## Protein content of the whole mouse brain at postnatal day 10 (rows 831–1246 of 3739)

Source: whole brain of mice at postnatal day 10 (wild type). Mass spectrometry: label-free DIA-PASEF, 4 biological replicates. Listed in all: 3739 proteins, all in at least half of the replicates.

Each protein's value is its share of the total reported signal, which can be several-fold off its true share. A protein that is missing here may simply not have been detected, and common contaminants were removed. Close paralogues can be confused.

| Gene name | Description | Amount (%) |
| --- | --- | --- |
| Wars1 | Tryptophan--tRNA ligase, cytoplasmic | 0.016 |
| Hars1 | Histidine--tRNA ligase, cytoplasmic | 0.016 |
| Snx1 | Sorting nexin-1 | 0.016 |
| Ap3d1 | AP-3 complex subunit delta-1 | 0.016 |
| Snrpg | Small nuclear ribonucleoprotein G | 0.016 |
| Pfdn2 | Prefoldin subunit 2 | 0.016 |
| Dnaja2 | DnaJ homolog subfamily A member 2 | 0.016 |
| Mapk3 | Mitogen-activated protein kinase 3 | 0.016 |
| Camk2d | Calcium/calmodulin-dependent protein kinase type II subunit delta | 0.016 |
| Cyfip2 | Cytoplasmic FMR1-interacting protein 2 | 0.016 |
| Bcas1 | Breast carcinoma-amplified sequence 1 homolog | 0.016 |
| Acadm | Medium-chain specific acyl-CoA dehydrogenase, mitochondrial | 0.016 |
| Dhx9 | ATP-dependent RNA helicase A | 0.016 |
| Myh9 | Myosin-9 | 0.016 |
| Gphn | Gephyrin | 0.016 |
| Akr1b1 | Aldo-keto reductase family 1 member B1 | 0.016 |
| Pfdn6 | Prefoldin subunit 6 | 0.016 |
| Mapre1 | Microtubule-associated protein RP/EB family member 1 | 0.016 |
| Ctsd | Cathepsin D | 0.016 |
| Tomm40 | Mitochondrial import receptor subunit TOM40 homolog | 0.016 |
| Gstm5 | Glutathione S-transferase Mu 5 | 0.015 |
| Pde1b | Dual specificity calcium/calmodulin-dependent 3',5'-cyclic nucleotide phosphodiesterase 1B | 0.015 |
| Rad23b | UV excision repair protein RAD23 homolog B | 0.015 |
| Clasp2 | CLIP-associating protein 2 | 0.015 |
| Tst | Thiosulfate sulfurtransferase | 0.015 |
| Snx3 | Sorting nexin-3 | 0.015 |
| Rcn2 | Reticulocalbin-2 | 0.015 |
| Add3 | Gamma-adducin | 0.015 |
| Snrpd3 | Small nuclear ribonucleoprotein Sm D3 | 0.015 |
| Rpl27 | Large ribosomal subunit protein eL27 | 0.015 |
| Prkca | Protein kinase C alpha type | 0.015 |
| Eif3a | Eukaryotic translation initiation factor 3 subunit A | 0.015 |
| Tpd52 | Tumor protein D52 | 0.015 |
| Arpc5 | Actin-related protein 2/3 complex subunit 5 | 0.015 |
| Vps26b | Vacuolar protein sorting-associated protein 26B | 0.015 |
| Ehd3 | EH domain-containing protein 3 | 0.015 |
| Mpst | 3-mercaptopyruvate sulfurtransferase | 0.015 |
| Glrx5 | Glutaredoxin-related protein 5, mitochondrial | 0.015 |
| Mtnd1 | NADH-ubiquinone oxidoreductase chain 1 | 0.015 |
| Iqsec1 | IQ motif and SEC7 domain-containing protein 1 | 0.015 |
| Ube2m | NEDD8-conjugating enzyme Ubc12 | 0.015 |
| Stam | Signal transducing adapter molecule 1 | 0.015 |
| Ca8 | Carbonic anhydrase-related protein | 0.015 |
| Rpl5 | Large ribosomal subunit protein uL18 | 0.015 |
| Abi2 | Abl interactor 2 | 0.015 |
| Tpp2 | Tripeptidyl-peptidase 2 | 0.015 |
| Ruvbl1 | RuvB-like 1 | 0.015 |
| Ahcy | Adenosylhomocysteinase | 0.015 |
| Chchd3 | MICOS complex subunit Mic19 | 0.015 |
| Septin2 | Septin-2 | 0.015 |
| Pls3 | Plastin-3 | 0.015 |
| Serpina1a/Serpina1c | Alpha-1-antitrypsin 1-1 | 0.015 |
| Snd1 | Staphylococcal nuclease domain-containing protein 1 | 0.015 |
| Crk | Adapter molecule crk | 0.015 |
| Gap43 | Neuromodulin | 0.015 |
| Ndufb8 | NADH dehydrogenase [ubiquinone] 1 beta subcomplex subunit 8, mitochondrial | 0.015 |
| Caprin1 | Caprin-1 | 0.015 |
| Nap1l4 | Nucleosome assembly protein 1-like 4 | 0.015 |
| Psmd2 | 26S proteasome non-ATPase regulatory subunit 2 | 0.015 |
| Uchl3 | Ubiquitin carboxyl-terminal hydrolase isozyme L3 | 0.015 |
| Ctbp1 | C-terminal-binding protein 1 | 0.015 |
| Cspg5 | Chondroitin sulfate proteoglycan 5 | 0.015 |
| Por | NADPH--cytochrome P450 reductase | 0.015 |
| Psip1 | PC4 and SFRS1-interacting protein | 0.015 |
| Dctn3 | Dynactin subunit 3 | 0.014 |
| Sec23a | Protein transport protein Sec23A | 0.014 |
| Rheb | GTP-binding protein Rheb | 0.014 |
| Pa2g4 | Proliferation-associated protein 2G4 | 0.014 |
| Grm3 | Metabotropic glutamate receptor 3 | 0.014 |
| Api5 | Apoptosis inhibitor 5 | 0.014 |
| Ppp2r5e | Serine/threonine-protein phosphatase 2A 56 kDa regulatory subunit epsilon isoform | 0.014 |
| Cyb5r1 | NADH-cytochrome b5 reductase 1 | 0.014 |
| Sptb | Spectrin beta chain, erythrocytic | 0.014 |
| Txnl1 | Thioredoxin-like protein 1 | 0.014 |
| Stoml2 | Stomatin-like protein 2, mitochondrial | 0.014 |
| Ccar1 | Cell division cycle and apoptosis regulator protein 1 | 0.014 |
| Ppme1 | Protein phosphatase methylesterase 1 | 0.014 |
| Wdr7 | WD repeat-containing protein 7 | 0.014 |
| Eif3b | Eukaryotic translation initiation factor 3 subunit B | 0.014 |
| Rps24 | Small ribosomal subunit protein eS24 | 0.014 |
| Vbp1 | Prefoldin subunit 3 | 0.014 |
| Lrrc59 | Leucine-rich repeat-containing protein 59 | 0.014 |
| Sfxn5 | Sideroflexin-5 | 0.014 |
| Gps1 | COP9 signalosome complex subunit 1 | 0.014 |
| Adss2 | Adenylosuccinate synthetase isozyme 2 | 0.014 |
| Cbr3 | Carbonyl reductase [NADPH] 3 | 0.014 |
| Gabra1 | Gamma-aminobutyric acid receptor subunit alpha-1 | 0.014 |
| Ivd | Isovaleryl-CoA dehydrogenase, mitochondrial | 0.014 |
| Lgi1 | Leucine-rich glioma-inactivated protein 1 | 0.014 |
| Cirbp | Cold-inducible RNA-binding protein | 0.014 |
| Capn2 | Calpain-2 catalytic subunit | 0.014 |
| Slc8a1 | Sodium/calcium exchanger 1 | 0.014 |
| Rpn2 | Dolichyl-diphosphooligosaccharide--protein glycosyltransferase subunit 2 | 0.014 |
| Ufm1 | Ubiquitin-fold modifier 1 | 0.014 |
| Srr | Serine racemase | 0.014 |
| Atp2a3 | Sarcoplasmic/endoplasmic reticulum calcium ATPase 3 | 0.014 |
| Sirpa | Tyrosine-protein phosphatase non-receptor type substrate 1 | 0.014 |
| Cnp | 2',3'-cyclic-nucleotide 3'-phosphodiesterase | 0.014 |
| Cox6a1 | Cytochrome c oxidase subunit 6A1, mitochondrial | 0.014 |
| Psmd1 | 26S proteasome non-ATPase regulatory subunit 1 | 0.014 |
| Ndrg4 | Protein NDRG4 | 0.014 |
| Prpsap2 | Phosphoribosyl pyrophosphate synthase-associated protein 2 | 0.014 |
| Dmtn | Dematin | 0.014 |
| Pals2 | Protein PALS2 | 0.014 |
| G3bp2 | Ras GTPase-activating protein-binding protein 2 | 0.014 |
| Farsb | Phenylalanine--tRNA ligase beta subunit | 0.014 |
| Septin11 | Septin-11 | 0.014 |
| Celf2 | CUGBP Elav-like family member 2 | 0.013 |
| Gsn | Gelsolin | 0.013 |
| Src | Proto-oncogene tyrosine-protein kinase Src | 0.013 |
| Ide | Insulin-degrading enzyme | 0.013 |
| Dlg3 | Disks large homolog 3 | 0.013 |
| Snx12 | Sorting nexin-12 | 0.013 |
| Rida | 2-iminobutanoate/2-iminopropanoate deaminase | 0.013 |
| Acad9 | Complex I assembly factor ACAD9, mitochondrial | 0.013 |
| Rbbp7 | Histone-binding protein RBBP7 | 0.013 |
| Aimp1 | Aminoacyl tRNA synthase complex-interacting multifunctional protein 1 | 0.013 |
| Dnajc5 | DnaJ homolog subfamily C member 5 | 0.013 |
| Ube2o | (E3-independent) E2 ubiquitin-conjugating enzyme UBE2O | 0.013 |
| Farsa | Phenylalanine--tRNA ligase alpha subunit | 0.013 |
| Srsf1 | Serine/arginine-rich splicing factor 1 | 0.013 |
| Thop1 | Thimet oligopeptidase | 0.013 |
| Nudt21 | Cleavage and polyadenylation specificity factor subunit 5 | 0.013 |
| Tom1l2 | TOM1-like protein 2 | 0.013 |
| Psmd3 | 26S proteasome non-ATPase regulatory subunit 3 | 0.013 |
| Lancl1 | Glutathione S-transferase LANCL1 | 0.013 |
| Clic4 | Chloride intracellular channel protein 4 | 0.013 |
| Acsf2 | Medium-chain acyl-CoA ligase ACSF2, mitochondrial | 0.013 |
| Adam11 | Disintegrin and metalloproteinase domain-containing protein 11 | 0.013 |
| Me1 | NADP-dependent malic enzyme | 0.013 |
| Gsto1 | Glutathione S-transferase omega-1 | 0.013 |
| Ak3 | GTP:AMP phosphotransferase AK3, mitochondrial | 0.013 |
| Elavl2 | ELAV-like protein 2 | 0.013 |
| Ppic | Peptidyl-prolyl cis-trans isomerase C | 0.013 |
| Psmd4 | 26S proteasome non-ATPase regulatory subunit 4 | 0.013 |
| Atxn10 | Ataxin-10 | 0.013 |
| Homer1 | Homer protein homolog 1 | 0.013 |
| Rpl23a | Large ribosomal subunit protein uL23 | 0.013 |
| Arf6 | ADP-ribosylation factor 6 | 0.013 |
| Hacd3 | Very-long-chain (3R)-3-hydroxyacyl-CoA dehydratase 3 | 0.013 |
| Grin1 | Glutamate receptor ionotropic, NMDA 1 | 0.013 |
| Naxd | ATP-dependent (S)-NAD(P)H-hydrate dehydratase | 0.013 |
| Dynll2 | Dynein light chain 2, cytoplasmic | 0.013 |
| Cntnap1 | Contactin-associated protein 1 | 0.013 |
| Acot9 | Acyl-coenzyme A thioesterase 9, mitochondrial | 0.013 |
| Gdap1l1 | Ganglioside-induced differentiation-associated protein 1-like 1 | 0.013 |
| Rogdi | Protein rogdi homolog | 0.013 |
| Arf5 | ADP-ribosylation factor 5 | 0.013 |
| Txnrd1 | Thioredoxin reductase 1, cytoplasmic | 0.013 |
| Aldh6a1 | Methylmalonate-semialdehyde/malonate-semialdehyde dehydrogenase [acylating], mitochondrial | 0.013 |
| Ckap4 | Cytoskeleton-associated protein 4 | 0.013 |
| Nln | Neurolysin, mitochondrial | 0.013 |
| Rpl15 | Large ribosomal subunit protein eL15 | 0.013 |
| Lrp1 | Prolow-density lipoprotein receptor-related protein 1 | 0.013 |
| Cct7 | T-complex protein 1 subunit eta | 0.013 |
| Slc2a1 | Solute carrier family 2, facilitated glucose transporter member 1 | 0.013 |
| Psmd14 | 26S proteasome non-ATPase regulatory subunit 14 | 0.013 |
| Ndufa7 | NADH dehydrogenase [ubiquinone] 1 alpha subcomplex subunit 7 | 0.013 |
| Epn1 | Epsin-1 | 0.013 |
| Eprs1 | Bifunctional glutamate/proline--tRNA ligase | 0.013 |
| Scamp5 | Secretory carrier-associated membrane protein 5 | 0.013 |
| Ap3b2 | AP-3 complex subunit beta-2 | 0.013 |
| Mark1 | Serine/threonine-protein kinase MARK1 | 0.013 |
| Diras1 | GTP-binding protein Di-Ras1 | 0.013 |
| Etf1 | Eukaryotic peptide chain release factor subunit 1 | 0.013 |
| Gdap1 | Ganglioside-induced differentiation-associated protein 1 | 0.013 |
| Oxr1 | Oxidation resistance protein 1 | 0.012 |
| Csde1 | Cold shock domain-containing protein E1 | 0.012 |
| Prkce | Protein kinase C epsilon type | 0.012 |
| Ganab | Neutral alpha-glucosidase AB | 0.012 |
| Acaa2 | 3-ketoacyl-CoA thiolase, mitochondrial | 0.012 |
| Kif1a | Kinesin-like protein KIF1A | 0.012 |
| Ddb1 | DNA damage-binding protein 1 | 0.012 |
| Bles03 | UPF0696 protein C11orf68 homolog | 0.012 |
| Marcksl1 | MARCKS-related protein | 0.012 |
| Prkcb | Protein kinase C beta type | 0.012 |
| Gcsh | Glycine cleavage system H protein, mitochondrial | 0.012 |
| Ociad1 | OCIA domain-containing protein 1 | 0.012 |
| Txndc17 | Thioredoxin domain-containing protein 17 | 0.012 |
| Flot2 | Flotillin-2 | 0.012 |
| Decr1 | 2,4-dienoyl-CoA reductase [(3E)-enoyl-CoA-producing], mitochondrial | 0.012 |
| Hsd17b4 | Peroxisomal multifunctional enzyme type 2 | 0.012 |
| Rptor | Regulatory-associated protein of mTOR | 0.012 |
| Lrpprc | Leucine-rich PPR motif-containing protein, mitochondrial | 0.012 |
| Mpdu1 | Mannose-P-dolichol utilization defect 1 protein | 0.012 |
| Acot2 | Acyl-coenzyme A thioesterase 2, mitochondrial | 0.012 |
| Yars1 | Tyrosine--tRNA ligase, cytoplasmic | 0.012 |
| Hibadh | 3-hydroxyisobutyrate dehydrogenase, mitochondrial | 0.012 |
| Sccpdh | Saccharopine dehydrogenase-like oxidoreductase | 0.012 |
| Mpp2 | MAGUK p55 subfamily member 2 | 0.012 |
| Hmgb1 | High mobility group protein B1 | 0.012 |
| Arhgef7 | Rho guanine nucleotide exchange factor 7 | 0.012 |
| Rpl23 | Large ribosomal subunit protein uL14 | 0.012 |
| Rac1 | Ras-related C3 botulinum toxin substrate 1 | 0.012 |
| Pdia4 | Protein disulfide-isomerase A4 | 0.012 |
| Pdhx | Pyruvate dehydrogenase protein X component, mitochondrial | 0.012 |
| Hadh | Hydroxyacyl-coenzyme A dehydrogenase, mitochondrial | 0.012 |
| Pspc1 | Paraspeckle component 1 | 0.012 |
| Dpp6 | A-type potassium channel modulatory protein DPP6 | 0.012 |
| Timm44 | Mitochondrial import inner membrane translocase subunit TIM44 | 0.012 |
| Ncan | Neurocan core protein | 0.012 |
| Serpinh1 | Serpin H1 | 0.012 |
| Lxn | Latexin | 0.012 |
| Slc17a6 | Vesicular glutamate transporter 2 | 0.012 |
| Copb1 | Coatomer subunit beta | 0.012 |
| Lonp1 | Lon protease homolog, mitochondrial | 0.012 |
| Rpl24 | Large ribosomal subunit protein eL24 | 0.012 |
| Plgrkt | Plasminogen receptor (KT) | 0.012 |
| Rps10 | Small ribosomal subunit protein eS10 | 0.012 |
| G6pdx | Glucose-6-phosphate 1-dehydrogenase X | 0.012 |
| Prkar1a | cAMP-dependent protein kinase type I-alpha regulatory subunit | 0.012 |
| Smndc1 | Survival of motor neuron-related-splicing factor 30 | 0.012 |
| Atic | Bifunctional purine biosynthesis protein ATIC | 0.012 |
| Gad2 | Glutamate decarboxylase 2 | 0.012 |
| Arl8b | ADP-ribosylation factor-like protein 8B | 0.012 |
| Arcn1 | Coatomer subunit delta | 0.012 |
| Crkl | Crk-like protein | 0.012 |
| Enoph1 | Enolase-phosphatase E1 | 0.012 |
| Capza1 | F-actin-capping protein subunit alpha-1 | 0.012 |
| Eif3h | Eukaryotic translation initiation factor 3 subunit H | 0.012 |
| Coasy | Bifunctional coenzyme A synthase | 0.012 |
| Ugp2 | UTP--glucose-1-phosphate uridylyltransferase | 0.012 |
| Eif2s1 | Eukaryotic translation initiation factor 2 subunit 1 | 0.011 |
| Arhgap1 | Rho GTPase-activating protein 1 | 0.011 |
| Krt18 | Keratin, type I cytoskeletal 18 | 0.011 |
| Septin8 | Septin-8 | 0.011 |
| Csnk2b | Casein kinase II subunit beta | 0.011 |
| Eif2s2 | Eukaryotic translation initiation factor 2 subunit 2 | 0.011 |
| Map4k4 | Mitogen-activated protein kinase kinase kinase kinase 4 | 0.011 |
| Cacybp | Calcyclin-binding protein | 0.011 |
| Dpp3 | Dipeptidyl peptidase 3 | 0.011 |
| Qki | KH domain-containing RNA-binding protein QKI | 0.011 |
| Prkaca | cAMP-dependent protein kinase catalytic subunit alpha | 0.011 |
| Alyref | THO complex subunit 4 | 0.011 |
| Psmb4 | Proteasome subunit beta type-4 | 0.011 |
| Cdipt | CDP-diacylglycerol--inositol 3-phosphatidyltransferase | 0.011 |
| Wdr47 | WD repeat-containing protein 47 | 0.011 |
| Samm50 | Sorting and assembly machinery component 50 homolog | 0.011 |
| Ipo5 | Importin-5 | 0.011 |
| Mtch1 | Mitochondrial carrier homolog 1 | 0.011 |
| Nutf2 | Nuclear transport factor 2 | 0.011 |
| Grhpr | Glyoxylate reductase/hydroxypyruvate reductase | 0.011 |
| Rars1 | Arginine--tRNA ligase, cytoplasmic | 0.011 |
| Ctnna1 | Catenin alpha-1 | 0.011 |
| Rps17 | Small ribosomal subunit protein eS17 | 0.011 |
| Psmc4 | 26S proteasome regulatory subunit 6B | 0.011 |
| Lingo1 | Leucine-rich repeat and immunoglobulin-like domain-containing nogo receptor-interacting protein 1 | 0.011 |
| Mat2a | S-adenosylmethionine synthase isoform type-2 | 0.011 |
| Twf2 | Twinfilin-2 | 0.011 |
| Tfrc | Transferrin receptor protein 1 | 0.011 |
| Myo18a | Unconventional myosin-XVIIIa | 0.011 |
| Trappc3 | Trafficking protein particle complex subunit 3 | 0.011 |
| Serbp1 | SERPINE1 mRNA-binding protein 1 | 0.011 |
| Scp2 | Sterol carrier protein 2 | 0.011 |
| Idi1 | Isopentenyl-diphosphate Delta-isomerase 1 | 0.011 |
| Cyb5a | Cytochrome b5 | 0.011 |
| Abi1 | Abl interactor 1 | 0.011 |
| Aldh1a1 | Aldehyde dehydrogenase 1A1 | 0.011 |
| Vps4b | Vacuolar protein sorting-associated protein 4B | 0.011 |
| App | Amyloid-beta precursor protein | 0.011 |
| Bpnt1 | 3'(2'),5'-bisphosphate nucleotidase 1 | 0.011 |
| Lap3 | Cytosol aminopeptidase | 0.011 |
| Syt12 | Synaptotagmin-12 | 0.011 |
| Prrt1 | Proline-rich transmembrane protein 1 | 0.011 |
| Rtcb | RNA-splicing ligase RtcB homolog | 0.011 |
| Ddx6 | Probable ATP-dependent RNA helicase DDX6 | 0.011 |
| Snx2 | Sorting nexin-2 | 0.011 |
| Ppa2 | Inorganic pyrophosphatase 2, mitochondrial | 0.011 |
| Inpp1 | Inositol polyphosphate 1-phosphatase | 0.011 |
| Rps23 | Small ribosomal subunit protein uS12 | 0.011 |
| Rgs6 | Regulator of G-protein signaling 6 | 0.011 |
| Cmas | N-acylneuraminate cytidylyltransferase | 0.011 |
| Fbxl16 | F-box/LRR-repeat protein 16 | 0.011 |
| Smap2 | Stromal membrane-associated protein 2 | 0.011 |
| Apmap | Adipocyte plasma membrane-associated protein | 0.011 |
| Septin9 | Septin-9 | 0.011 |
| Tln2 | Talin-2 | 0.011 |
| Ube2k | Ubiquitin-conjugating enzyme E2 K | 0.011 |
| Ndufaf2 | NADH dehydrogenase [ubiquinone] 1 alpha subcomplex assembly factor 2 | 0.011 |
| Snrnp70 | U1 small nuclear ribonucleoprotein 70 kDa | 0.011 |
| Ptges3 | Prostaglandin E synthase 3 | 0.011 |
| Ppfia3 | Liprin-alpha-3 | 0.011 |
| Rab5c | Ras-related protein Rab-5C | 0.011 |
| Grpel1 | GrpE protein homolog 1, mitochondrial | 0.011 |
| Cpne5 | Copine-5 | 0.011 |
| Vamp1 | Vesicle-associated membrane protein 1 | 0.011 |
| Nono | Non-POU domain-containing octamer-binding protein | 0.011 |
| Slc6a9 | Sodium- and chloride-dependent glycine transporter 1 | 0.011 |
| Ssr1 | Translocon-associated protein subunit alpha | 0.011 |
| Nup93 | Nuclear pore complex protein Nup93 | 0.011 |
| Grk2 | Beta-adrenergic receptor kinase 1 | 0.011 |
| Scg2 | Secretogranin-2 | 0.011 |
| Tln1 | Talin-1 | 0.011 |
| Hibch | 3-hydroxyisobutyryl-CoA hydrolase, mitochondrial | 0.011 |
| Nt5dc3 | 5'-nucleotidase domain-containing protein 3 | 0.011 |
| Ubqln1 | Ubiquilin-1 | 0.01 |
| Alg2 | Alpha-1,3/1,6-mannosyltransferase ALG2 | 0.01 |
| Sfxn1 | Sideroflexin-1 | 0.01 |
| Brsk1 | Serine/threonine-protein kinase BRSK1 | 0.01 |
| Btf3 | Transcription factor BTF3 | 0.01 |
| Mgll | Monoglyceride lipase | 0.01 |
| Ogt | UDP-N-acetylglucosamine--peptide N-acetylglucosaminyltransferase 110 kDa subunit | 0.01 |
| Synpo | Synaptopodin | 0.01 |
| Shank2 | SH3 and multiple ankyrin repeat domains protein 2 | 0.01 |
| Hdgfl3 | Hepatoma-derived growth factor-related protein 3 | 0.01 |
| Eif3f | Eukaryotic translation initiation factor 3 subunit F | 0.01 |
| Slc1a4 | Neutral amino acid transporter A | 0.01 |
| Kcnab2 | Voltage-gated potassium channel subunit beta-2 | 0.01 |
| Hdgf | Hepatoma-derived growth factor | 0.01 |
| Ptprd | Receptor-type tyrosine-protein phosphatase delta | 0.01 |
| Tmem35a | Novel acetylcholine receptor chaperone | 0.01 |
| Slc38a3 | Sodium-coupled neutral amino acid transporter 3 | 0.01 |
| Fam162a | Protein FAM162A | 0.01 |
| Mthfd1 | C-1-tetrahydrofolate synthase, cytoplasmic | 0.01 |
| Rpl10 | Large ribosomal subunit protein uL16 | 0.01 |
| Pde10a | cAMP and cAMP-inhibited cGMP 3',5'-cyclic phosphodiesterase 10A | 0.01 |
| Ugt8 | 2-hydroxyacylsphingosine 1-beta-galactosyltransferase | 0.01 |
| Ermn | Ermin | 0.01 |
| Rab6b | Ras-related protein Rab-6B | 0.01 |
| Hepacam | Hepatic and glial cell adhesion molecule | 0.01 |
| Bag6 | Large proline-rich protein BAG6 | 0.01 |
| Dnaja1 | DnaJ homolog subfamily A member 1 | 0.01 |
| Cdc42ep4 | Cdc42 effector protein 4 | 0.01 |
| Ppm1a | Protein phosphatase 1A | 0.01 |
| Trim2 | Tripartite motif-containing protein 2 | 0.01 |
| Inpp4a | Inositol polyphosphate-4-phosphatase type I A | 0.01 |
| Idh2 | Isocitrate dehydrogenase [NADP], mitochondrial | 0.01 |
| Psmb5 | Proteasome subunit beta type-5 | 0.01 |
| Mtdh | Protein LYRIC | 0.01 |
| Relch | RAB11-binding protein RELCH | 0.01 |
| Ak5 | Adenylate kinase isoenzyme 5 | 0.01 |
| Atox1 | Copper transport protein ATOX1 | 0.01 |
| Prpf19 | Pre-mRNA-processing factor 19 | 0.01 |
| Erc2 | ERC protein 2 | 0.01 |
| Gspt1 | Eukaryotic peptide chain release factor GTP-binding subunit ERF3A | 0.01 |
| Nova1 | RNA-binding protein Nova-1 | 0.01 |
| Dr1 | Protein Dr1 | 0.01 |
| Adh5 | Alcohol dehydrogenase class-3 | 0.01 |
| Erp44 | Endoplasmic reticulum resident protein 44 | 0.01 |
| Gpr158 | Metabotropic glycine receptor | 0.01 |
| Rnmt | mRNA cap guanine-N(7) methyltransferase | 0.01 |
| U2af2 | Splicing factor U2AF 65 kDa subunit | 0.0099 |
| Mff | Mitochondrial fission factor | 0.0099 |
| Pmm1 | Phosphomannomutase 1 | 0.0099 |
| Sult4a1 | Sulfotransferase 4A1 | 0.0099 |
| Rps3a | Small ribosomal subunit protein eS1 | 0.0099 |
| Brinp2 | BMP/retinoic acid-inducible neural-specific protein 2 | 0.0099 |
| Iars2 | Isoleucine--tRNA ligase, mitochondrial | 0.0099 |
| Ppp1cc | Serine/threonine-protein phosphatase PP1-gamma catalytic subunit | 0.0099 |
| Sh3glb2 | Endophilin-B2 | 0.0099 |
| Plppr4 | Phospholipid phosphatase-related protein type 4 | 0.0099 |
| Echdc1 | Ethylmalonyl-CoA decarboxylase | 0.0098 |
| Fkbp3 | Peptidyl-prolyl cis-trans isomerase FKBP3 | 0.0098 |
| Adprh | ADP-ribosylhydrolase ARH1 | 0.0098 |
| Sncg | Gamma-synuclein | 0.0098 |
| Pip5k1c | Phosphatidylinositol 4-phosphate 5-kinase type-1 gamma | 0.0098 |
| Pcyox1l | Prenylcysteine oxidase 1-like | 0.0098 |
| Psmb7 | Proteasome subunit beta type-7 | 0.0097 |
| Ilf3 | Interleukin enhancer-binding factor 3 | 0.0097 |
| Actr3b | Actin-related protein 3B | 0.0097 |
| Epm2aip1 | EPM2A-interacting protein 1 | 0.0097 |
| Dhx15 | ATP-dependent RNA helicase DHX15 | 0.0097 |
| Mcu | Calcium uniporter protein, mitochondrial | 0.0097 |
| Abhd12 | Lysophosphatidylserine lipase ABHD12 | 0.0097 |
| Dmd | Dystrophin | 0.0096 |
| Elob | Elongin-B | 0.0096 |
| Tars1 | Threonine--tRNA ligase 1, cytoplasmic | 0.0096 |
| Lnpk | Endoplasmic reticulum junction formation protein lunapark | 0.0096 |
| Mlec | Malectin | 0.0096 |
| Trim3 | Tripartite motif-containing protein 3 | 0.0096 |
| Acin1 | Apoptotic chromatin condensation inducer in the nucleus | 0.0096 |
| Tmx4 | Thioredoxin-related transmembrane protein 4 | 0.0095 |
| Anxa7 | Annexin A7 | 0.0095 |
| Rps11 | Small ribosomal subunit protein uS17 | 0.0095 |
| Dnajb11 | DnaJ homolog subfamily B member 11 | 0.0095 |
| Dbt | Lipoamide acyltransferase component of branched-chain alpha-keto acid dehydrogenase complex, mitochondrial | 0.0094 |
| Mrrf | Ribosome-recycling factor, mitochondrial | 0.0094 |
| Pdcd5 | Programmed cell death protein 5 | 0.0094 |
| Pkp4 | Plakophilin-4 | 0.0094 |
| Pip4k2a | Phosphatidylinositol 5-phosphate 4-kinase type-2 alpha | 0.0094 |
| Mtcl3 | Microtubule cross-linking factor 3 | 0.0094 |
| Tpd52l2 | Tumor protein D54 | 0.0094 |
| Gpx4 | Phospholipid hydroperoxide glutathione peroxidase GPX4 | 0.0094 |
| Rrbp1 | Ribosome-binding protein 1 | 0.0093 |
| Nipsnap2 | Protein NipSnap homolog 2 | 0.0093 |
| Sub1 | Activated RNA polymerase II transcriptional coactivator p15 | 0.0093 |
| Erlin2 | Erlin-2 | 0.0093 |
| Ckap5 | Cytoskeleton-associated protein 5 | 0.0093 |
| Aifm1 | Apoptosis-inducing factor 1, mitochondrial | 0.0093 |
| Pccb | Propionyl-CoA carboxylase beta chain, mitochondrial | 0.0093 |
| Cxadr | Coxsackievirus and adenovirus receptor homolog | 0.0093 |
| Macf1 | Microtubule-actin cross-linking factor 1, isoforms 1/2/3/4 | 0.0092 |
| Nisch | Nischarin | 0.0092 |
| Bax | Apoptosis regulator BAX | 0.0092 |
| Coro2b | Coronin-2B | 0.0092 |
| Arhgef2 | Rho guanine nucleotide exchange factor 2 | 0.0092 |
| Gna13 | Guanine nucleotide-binding protein subunit alpha-13 | 0.0092 |
| Ppm1h | Protein phosphatase 1H | 0.0091 |
| Sh3bgrl2 | SH3 domain-binding glutamic acid-rich-like protein 2 | 0.0091 |
| Dlg1 | Disks large homolog 1 | 0.0091 |
| Flot1 | Flotillin-1 | 0.0091 |
| Vps13a | Intermembrane lipid transfer protein VPS13A | 0.009 |
| Dad1 | Dolichyl-diphosphooligosaccharide--protein glycosyltransferase subunit DAD1 | 0.009 |
| Sugt1 | Protein SGT1 homolog | 0.009 |
| Phf24 | PHD finger protein 24 | 0.009 |
| Gpd1 | Glycerol-3-phosphate dehydrogenase [NAD(+)], cytoplasmic | 0.009 |
| Mien1 | Migration and invasion enhancer 1 | 0.009 |
| Hagh | Hydroxyacylglutathione hydrolase, mitochondrial | 0.009 |
| Rnf14 | E3 ubiquitin-protein ligase RNF14 | 0.009 |
| Znf207 | BUB3-interacting and GLEBS motif-containing protein ZNF207 | 0.009 |
| Copa | Coatomer subunit alpha | 0.009 |
| Cask | Peripheral plasma membrane protein CASK | 0.0089 |
| Psmd12 | 26S proteasome non-ATPase regulatory subunit 12 | 0.0089 |
| Rbbp9 | Serine hydrolase RBBP9 | 0.0089 |
| Ablim2 | Actin-binding LIM protein 2 | 0.0089 |
| Cacna2d3 | Voltage-dependent calcium channel subunit alpha-2/delta-3 | 0.0089 |